Oryza sativa PPIase cyclophilin-type domain-containing protein (OsJ_28259) [A3BVP7]

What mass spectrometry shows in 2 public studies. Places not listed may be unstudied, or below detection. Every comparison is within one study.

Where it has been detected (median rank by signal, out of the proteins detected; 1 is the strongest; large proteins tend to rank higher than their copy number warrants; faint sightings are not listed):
leaf	#3700 of 7700 (2 studies, 3500 to 4000)
seed	#4200 of 6000 (1 study)

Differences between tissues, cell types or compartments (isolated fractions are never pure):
Oryza sativa | seed vs leaf | 1.7-fold lower (n=3)